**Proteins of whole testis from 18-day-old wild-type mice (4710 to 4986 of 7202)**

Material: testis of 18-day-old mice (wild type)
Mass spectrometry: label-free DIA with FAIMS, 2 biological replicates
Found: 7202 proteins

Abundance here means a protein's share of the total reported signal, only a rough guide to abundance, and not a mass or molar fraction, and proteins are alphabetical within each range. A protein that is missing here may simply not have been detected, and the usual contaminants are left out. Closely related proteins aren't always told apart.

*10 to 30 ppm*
Aasdhppt (L-aminoadipate-semialdehyde dehydrogenase-phosphopantetheinyl transferase) [Q9CQF6]
Abcb7 (Iron-sulfur clusters transporter ABCB7, mitochondrial) [Q61102]
Abhd3 (Phospholipase ABHD3) [Q91ZH7]
Abr (Active breakpoint cluster region-related protein) [Q5SSL4]
Adgrl2 (Adhesion G protein-coupled receptor L2) [Q8JZZ7]
Agt (Angiotensinogen) [P11859]
Ahsa2 (Activator of 90 kDa heat shock protein ATPase homolog 2) [Q8N9S3]
Alg1 (Chitobiosyldiphosphodolichol beta-mannosyltransferase) [Q921Q3]
Alg3 (Dol-P-Man:Man(5)GlcNAc(2)-PP-Dol alpha-1,3-mannosyltransferase) [Q8K2A8]
Ank3 (Ankyrin-3) [G5E8K5]
Ankib1 (Ankyrin repeat and IBR domain-containing protein 1) [Q6ZPS6]
Ankzf1 (tRNA endonuclease ANKZF1) [Q80UU1]
Anpep (Aminopeptidase N) [P97449]
Apcs (Serum amyloid P-component) [P12246]
Arb2a (Cotranscriptional regulator ARB2A) [Q3TNH5]
Arhgap10 (Rho GTPase-activating protein 10) [Q6Y5D8]
Arhgap12 (Rho GTPase-activating protein 12) [Q8C0D4]
Arhgap32 (Rho GTPase-activating protein 32) [Q811P8]
Arhgef40 (Rho guanine nucleotide exchange factor 40) [Q3UPH7]
Arid2 (AT-rich interactive domain-containing protein 2) [E9Q7E2]
Arl14ep (ARL14 effector protein) [Q8BIX3]
Armh3 (Armadillo-like helical domain-containing protein 3) [Q6PD19]
Arsb (Arylsulfatase B) [P50429]
Atf7ip (Activating transcription factor 7-interacting protein 1) [Q7TT18]
Atpaf1 (ATP synthase mitochondrial F1 complex assembly factor 1) [Q811I0]
Atrx (Transcriptional regulator ATRX) [Q61687]
B3galnt1 (UDP-GalNAc:beta-1,3-N-acetylgalactosaminyltransferase 1) [Q920V1]
Bcar1 (Breast cancer anti-estrogen resistance protein 1) [Q61140]
Bcl2l13 (Bcl-2-like protein 13) [P59017]
Bcl2l2 (Bcl-2-like protein 2) [P70345]
Bcl7c (B-cell CLL/lymphoma 7 protein family member C) [O08664]
Brcc3 (Lys-63-specific deubiquitinase BRCC36) [P46737]
Brd8 (Bromodomain-containing protein 8) [Q8R3B7]
Cactin (Splicing factor Cactin) [Q9CS00]
Casp9 (Caspase-9) [Q8C3Q9]
Casq2 (Calsequestrin-2) [O09161]
Ccdc12 (Coiled-coil domain-containing protein 12) [Q8R344]
Cdc42bpa (Serine/threonine-protein kinase MRCK alpha) [Q3UU96]
Cdk12 (Cyclin-dependent kinase 12) [Q14AX6]
Cdk6 (Cyclin-dependent kinase 6) [Q64261]
Chlsn (Cholesin) [Q9CXL3]
Chpf (Chondroitin sulfate synthase 2) [Q6IQX7]
Chtf18 (Chromosome transmission fidelity protein 18 homolog) [Q8BIW9]
Cir1 (Corepressor interacting with RBPJ 1) [Q9DA19]
Commd4 (COMM domain-containing protein 4) [Q9CQ02]
Cox15 (Heme A synthase COX15) [Q8BJ03]
Cpn2 (Carboxypeptidase N subunit 2) [Q9DBB9]
Csdc2 (Cold shock domain-containing protein C2) [Q91YQ3]
Cstf2t (Cleavage stimulation factor subunit 2 tau variant) [Q8C7E9]
Cul9 (Cullin-9) [Q80TT8]
D3Ertd751e (UPF0462 protein C4orf33 homolog) [Q8BGN2]
Ddx55 (ATP-dependent RNA helicase DDX55) [Q6ZPL9]
Dffa (DNA fragmentation factor subunit alpha) [O54786]
Dhx32 (Putative pre-mRNA-splicing factor ATP-dependent RNA helicase DHX32) [Q8BZS9]
Dhx40 (Probable ATP-dependent RNA helicase DHX40) [Q6PE54]
Dmap1 (DNA methyltransferase 1-associated protein 1) [Q9JI44]
Dmwd (Dystrophia myotonica WD repeat-containing protein) [Q08274]
Dock11 (Dedicator of cytokinesis protein 11) [A2AF47]
Dpcd (Protein DPCD) [Q8BPA8]
Dstyk (Dual serine/threonine and tyrosine protein kinase) [Q6XUX1]
Dync2i2 (Cytoplasmic dynein 2 intermediate chain 2) [Q5U4F6]
Dyrk1b (Dual specificity tyrosine-phosphorylation-regulated kinase 1B) [Q9Z188]
Edem3 (ER degradation-enhancing alpha-mannosidase-like protein 3) [Q2HXL6]
Eeig1 (Early estrogen-induced gene 1 protein) [Q78T81]
Ehmt1 (Histone-lysine N-methyltransferase EHMT1) [Q5DW34]
Eif1ad (Probable RNA-binding protein EIF1AD) [Q3THJ3]
Eif4enif1 (Eukaryotic translation initiation factor 4E transporter) [Q9EST3]
Engase (Cytosolic endo-beta-N-acetylglucosaminidase) [Q8BX80]
Ephx2 (Bifunctional epoxide hydrolase 2) [P34914]
Epn3 (Epsin-3) [Q91W69]
Etv6 (Transcription factor ETV6) [P97360]
Ext2 (Exostosin-2) [P70428]
Eya3 (Protein phosphatase EYA3) [P97480]
F8a1 (40-kDa huntingtin-associated protein) [Q00558]
Fabp4 (Fatty acid-binding protein, adipocyte) [P04117]
Fahd1 (Oxaloacetate tautomerase FAHD1, mitochondrial) [Q8R0F8]
Faim (Fas apoptotic inhibitory molecule 1) [Q9WUD8]
Fam151a (Protein FAM151A) [Q8QZW3]
Fam76b (Protein FAM76B) [Q80XP8]
Fanca (Fanconi anemia group A protein homolog) [Q9JL70]
Far1 (Fatty acyl-CoA reductase 1) [Q922J9]
Fbxw11 (F-box/WD repeat-containing protein 11) [Q5SRY7]
Fchsd1 (F-BAR and double SH3 domains protein 1) [Q6PFY1]
Fdft1 (Squalene synthase) [P53798]
Fgl2 (Fibroleukin) [P12804]
Flot1 (Flotillin-1) [O08917]
Gadd45gip1 (Large ribosomal subunit protein mL64) [Q9CR59]
Galnt7 (N-acetylgalactosaminyltransferase 7) [Q80VA0]
Get1 (Guided entry of tail-anchored proteins factor 1) [Q8K0D7]
Gm15023 (Predicted gene 15023) [L7MUB4]
Gm15080 (Predicted gene 15080) [A2BI02]
Gmeb2 (Glucocorticoid modulatory element-binding protein 2) [P58929]
Gne (Bifunctional UDP-N-acetylglucosamine 2-epimerase/N-acetylmannosamine kinase) [Q91WG8]
Gramd1a (Protein Aster-A) [Q8VEF1]
Grcc10 (Protein C10) [O35127]
Gtf2a2 (Transcription initiation factor IIA subunit 2) [Q80ZM7]
Haus8 (HAUS augmin-like complex subunit 8) [Q99L00]
Hdac4 (Histone deacetylase 4) [Q6NZM9]
Hebp1 (Heme-binding protein 1) [Q9R257]
Hook1 (Protein Hook homolog 1) [Q8BIL5]
Hs1bp3 (HCLS1-binding protein 3) [Q3TC93]
Ifi35 (Interferon-induced 35 kDa protein homolog) [Q9D8C4]
Ift74 (Intraflagellar transport protein 74 homolog) [Q8BKE9]
Igfbp7 (Insulin-like growth factor-binding protein 7) [Q61581]
Inpp1 (Inositol polyphosphate 1-phosphatase) [P49442]
Irf2bp2 (Interferon regulatory factor 2-binding protein 2) [E9Q1P8]
Irgq (Immunity-related GTPase family Q protein) [Q8VIM9]
Itch (E3 ubiquitin-protein ligase Itchy) [Q8C863]
Itm2b (Integral membrane protein 2B) [O89051]
Itpr3 (Inositol 1,4,5-trisphosphate-gated calcium channel ITPR3) [P70227]
Jcad (Junctional cadherin 5-associated protein) [Q5DTX6]
Kank3 (KN motif and ankyrin repeat domain-containing protein 3) [Q9Z1P7]
Kcp (Kielin/chordin-like protein) [Q3U492]
Kics2 (KICSTOR subunit 2) [Q6P1I3]
Kif22 (Kinesin-like protein KIF22) [Q3V300]
Kifc1 (Kinesin-like protein KIFC1) [Q9QWT9]
Klhl15 (Kelch-like protein 15) [A2AAX3]
Klhl9 (Kelch-like protein 9) [Q6ZPT1]
Letmd1 (LETM1 domain-containing protein 1) [Q924L1]
Lmf1 (Lipase maturation factor 1) [Q3U3R4]
Lrch1 (Leucine-rich repeat and calponin homology domain-containing protein 1) [P62046]
Lrrc1 (Leucine-rich repeat-containing protein 1) [Q80VQ1]
Lrrc14 (Leucine-rich repeat-containing protein 14) [Q8VC16]
Lrrc75a (Leucine-rich repeat-containing protein 75A) [Q7TSF4]
Lrsam1 (E3 ubiquitin-protein ligase LRSAM1) [Q80ZI6]
Man2a2 (Alpha-mannosidase 2x) [Q8BRK9]
Map2k7 (Dual specificity mitogen-activated protein kinase kinase 7) [Q8CE90]
Mapda (N6-Methyl-AMP deaminase) [Q80SY6]
Marchf5 (E3 ubiquitin-protein ligase MARCHF5) [Q3KNM2]
Mdp1 (Magnesium-dependent phosphatase 1) [Q9D967]
Med7 (Mediator of RNA polymerase II transcription subunit 7) [Q9CZB6]
Meioc (Meiosis-specific coiled-coil domain-containing protein MEIOC) [A2AG06]
Mettl1 (tRNA (guanine-N(7)-)-methyltransferase) [Q9Z120]
Mettl14 (N(6)-adenosine-methyltransferase non-catalytic subunit METTL14) [Q3UIK4]
Mindy3 (Ubiquitin carboxyl-terminal hydrolase MINDY-3) [Q9CV28]
Mlf2 (Myeloid leukemia factor 2) [Q99KX1]
Mprip (Myosin phosphatase Rho-interacting protein) [P97434]
Mrpl2 (Large ribosomal subunit protein uL2m) [Q9D773]
Mrpl3 (Large ribosomal subunit protein uL3m) [Q99N95]
Mrpl48 (Large ribosomal subunit protein mL48) [Q8JZS9]
Mrps18a (Large ribosomal subunit protein mL66) [Q99N85]
Mrps26 (Small ribosomal subunit protein mS26) [Q80ZS3]
Mrrf (Ribosome-recycling factor, mitochondrial) [Q9D6S7]
Mrtfb (Myocardin-related transcription factor B) [P59759]
Mtcl1 (Microtubule cross-linking factor 1) [Q3UHU5]
Mtrr (Methionine synthase reductase) [Q8C1A3]
Mtx3 (Metaxin) [D3YTP3]
Myo3b (Myosin-IIIb) [Q1EG27]
Ndc1 (Nucleoporin NDC1) [Q8VCB1]
Ndufaf2 (NADH dehydrogenase [ubiquinone] 1 alpha subcomplex assembly factor 2) [Q59J78]
Ndufv3 (NADH dehydrogenase [ubiquinone] flavoprotein 3, mitochondrial) [Q8BK30]
Neo1 (Neogenin) [P97798]
Nfix (Nuclear factor 1 X-type) [P70257]
Npc1 (NPC intracellular cholesterol transporter 1) [O35604]
Nsun5 (28S rRNA (cytosine-C(5))-methyltransferase) [Q8K4F6]
Ntpcr (Cancer-related nucleoside-triphosphatase homolog) [Q9CQA9]
Nudt7 (Peroxisomal coenzyme A diphosphatase NUDT7) [Q99P30]
Nxt2 (NTF2-related export protein 2) [Q3UNA4]
Orc3 (Origin recognition complex subunit 3) [Q9JK30]
Oxr1 (Oxidation resistance protein 1) [Q4KMM3]
P2rx4 (P2X purinoceptor 4) [Q9JJX6]
Pafah2 (Platelet-activating factor acetylhydrolase 2, cytoplasmic) [Q8VDG7]
Pals1 (Protein PALS1) [Q9JLB2]
Pank2 (Pantothenate kinase 2, mitochondrial) [Q7M753]
Parp4 (Protein mono-ADP-ribosyltransferase PARP4) [E9PYK3]
Pcyox1l (Prenylcysteine oxidase 1-like) [Q8C7K6]
Pdxp (Chronophin) [P60487]
Pfkfb2 (6-phosphofructo-2-kinase/fructose-2,6-bisphosphatase 2) [P70265]
Phf23 (PHD finger protein 23) [Q8BSN5]
Phf8 (Histone lysine demethylase PHF8) [Q80TJ7]
Pi4kb (Phosphatidylinositol 4-kinase beta) [Q8BKC8]
Pias4 (E3 SUMO-protein ligase PIAS4) [Q9JM05]
Piezo1 (Piezo-type mechanosensitive ion channel component 1) [E2JF22]
Pip4p2 (Type 2 phosphatidylinositol 4,5-bisphosphate 4-phosphatase) [Q9CZX7]
Pitpnm2 (Membrane-associated phosphatidylinositol transfer protein 2) [Q6ZPQ6]
Pla2g4a (Cytosolic phospholipase A2) [P47713]
Plekha7 (Pleckstrin homology domain-containing family A member 7) [Q3UIL6]
Pm20d2 (Xaa-Arg dipeptidase) [A3KG59]
Pml (Protein PML) [Q60953]
Polr2m (DNA-directed RNA polymerase II subunit GRINL1A) [Q6P6I6]
Ppan (Suppressor of SWI4 1 homolog) [Q91YU8]
Ppif (Peptidyl-prolyl cis-trans isomerase F, mitochondrial) [Q99KR7]
Ppp1r10 (Serine/threonine-protein phosphatase 1 regulatory subunit 10) [Q80W00]
Ppp1r9b (Neurabin-2) [Q6R891]
Ppp3r1 (Calcineurin subunit B type 1) [Q63810]
Prc1 (Protein regulator of cytokinesis 1) [Q99K43]
Prorsd1 (Prolyl-tRNA synthetase associated domain-containing protein 1) [Q9D820]
Psen1 (Presenilin-1) [P49769]
Psma8 (Proteasome subunit alpha type-8) [Q9CWH6]
Psmb10 (Proteasome subunit beta type-10) [O35955]
Pts (6-pyruvoyl tetrahydrobiopterin synthase) [Q9R1Z7]
Pus1 (Pseudouridylate synthase 1 homolog) [Q9WU56]
Pwp1 (Periodic tryptophan protein 1 homolog) [Q99LL5]
Pxk (PX domain-containing protein kinase-like protein) [Q8BX57]
Q3TQI7 (Splicing factor C9orf78 homolog)
Q922M7 (Ashwin)
Qpct (Glutaminyl-peptide cyclotransferase) [Q9CYK2]
Qtrt1 (Queuine tRNA-ribosyltransferase catalytic subunit 1) [Q9JMA2]
Rab23 (Ras-related protein Rab-23) [P35288]
Rabgap1l (Rab GTPase-activating protein 1-like) [A6H6A9]
Rabggtb (Geranylgeranyl transferase type-2 subunit beta) [P53612]
Radx (RPA-related protein RADX) [Q8C779]
Rap2a (Ras-related protein Rap-2a) [Q80ZJ1]
Rapgef6 (Rap guanine nucleotide exchange factor (GEF) 6) [Q5NCJ1]
Rbm34 (RNA-binding protein 34) [Q8C5L7]
Reps2 (RalBP1-associated Eps domain-containing protein 2) [Q80XA6]
Retreg2 (Reticulophagy regulator 2) [Q6NS82]
Rexo4 (RNA exonuclease 4) [Q6PAQ4]
Rint1 (RAD50-interacting protein 1) [Q8BZ36]
Rnf14 (E3 ubiquitin-protein ligase RNF14) [Q9JI90]
Rnf216 (E3 ubiquitin-protein ligase RNF216) [P58283]
Rnf34 (E3 ubiquitin-protein ligase RNF34) [Q99KR6]
RO60 (RNA-binding protein Ro60) [O08848]
Rsl24d1 (Probable ribosome biogenesis protein RLP24) [Q99L28]
Rundc3b (RUN domain-containing protein 3B) [Q6PDC0]
S100a13 (Protein S100-A13) [P97352]
Scd2 (Stearoyl-CoA desaturase 2) [P13011]
Sco2 (Protein SCO2 homolog, mitochondrial) [Q8VCL2]
Sde2 (Splicing regulator SDE2) [Q8K1J5]
Sema4b (Semaphorin-4B) [Q62179]
Serpinb9 (Leukocyte elastase inhibitor) [O08797]
Sf1 (Splicing factor 1) [Q64213]
Shq1 (Protein SHQ1 homolog) [Q7TMX5]
Slain1 (SLAIN motif-containing protein 1) [Q68FF7]
Slc15a4 (Solute carrier family 15 member 4) [Q91W98]
Slc1a3 (Excitatory amino acid transporter 1) [P56564]
Slc25a25 (Mitochondrial adenyl nucleotide antiporter SLC25A25) [A2ASZ8]
Slc25a36 (Solute carrier family 25 member 36) [Q922G0]
Slc35b1 (Solute carrier family 35 member B1) [P97858]
Slc39a10 (Zinc transporter ZIP10) [Q6P5F6]
Slc4a2 (Anion exchange protein 2) [P13808]
Smc6 (Structural maintenance of chromosomes protein 6) [Q924W5]
Smg6 (Telomerase-binding protein EST1A) [P61406]
Snx14 (Sorting nexin-14) [Q8BHY8]
Snx16 (Sorting nexin-16) [Q8C080]
Snx21 (Sorting nexin-21) [Q3UR97]
Spryd3 (SPRY domain containing 3) [E9Q9B3]
Sptb (Spectrin beta chain, erythrocytic) [P15508]
Ssbp2/Ssbp3 (Single-stranded DNA-binding protein 2) [Q9CYZ8]
Ssx2ip (Afadin- and alpha-actinin-binding protein) [Q8VC66]
Stambp (STAM-binding protein) [Q9CQ26]
Stxbp6 (Syntaxin-binding protein 6) [Q8R3T5]
Sumf1 (Formylglycine-generating enzyme) [Q8R0F3]
Syne1 (Nesprin-1) [Q6ZWR6]
Tfe3 (Transcription factor E3) [Q64092]
Timp2 (Metalloproteinase inhibitor 2) [P25785]
Tle5 (TLE family member 5) [P63002]
Tlk1 (Serine/threonine-protein kinase tousled-like 1) [Q8C0V0]
Tmed5 (Transmembrane emp24 domain-containing protein 5) [Q9CXE7]
Tmem209 (Transmembrane protein 209) [Q8BRG8]
Tpk1 (Thiamine pyrophosphokinase 1) [Q9R0M5]
Tra2a (Transformer-2 protein homolog alpha) [Q6PFR5]
Traf6 (TNF receptor-associated factor 6) [P70196]
Trank1 (TPR and ankyrin repeat-containing protein 1) [Q8BV79]
Trim26 (Tripartite motif-containing protein 26) [Q99PN3]
Trim32 (E3 ubiquitin-protein ligase TRIM32) [Q8CH72]
Trio (Triple functional domain protein) [Q0KL02]
Trip10 (Cdc42-interacting protein 4) [Q8CJ53]
Tspo (Translocator protein) [P50637]
Tspyl1 (Testis-specific Y-encoded-like protein 1) [O88852]
Ttc21b (Tetratricopeptide repeat protein 21B) [Q0HA38]
Uaca (Uveal autoantigen with coiled-coil domains and ankyrin repeats) [Q8CGB3]
Ube2f (NEDD8-conjugating enzyme UBE2F) [Q9CY34]
Ubr1 (E3 ubiquitin-protein ligase UBR1) [O70481]
Uqcc2 (Ubiquinol-cytochrome c reductase complex assembly factor 2) [Q9CQY6]
Usb1 (U6 snRNA phosphodiesterase 1) [Q91W78]
Usp22 (Ubiquitin carboxyl-terminal hydrolase 22) [Q5DU02]
Uvrag (UV radiation resistance-associated protein) [Q8K245]
Vav2 (Guanine nucleotide exchange factor VAV2) [Q60992]
Vps26c (Vacuolar protein sorting-associated protein 26C) [O35075]
Vti1a (Vesicle transport through interaction with t-SNAREs homolog 1A) [O89116]
Wdr54 (WD repeat-containing protein 54) [Q9R0D8]
Wfs1 (Wolframin) [P56695]
Xrn1 (5'-3' exoribonuclease 1) [P97789]
Zmynd8 (Zinc finger, MYND-type containing 8) [A2A484]
Znrf2 (E3 ubiquitin-protein ligase ZNRF2) [Q71FD5]
Zwint (Outer kinetochore KNL1 complex subunit ZWINT) [Q9CQU5]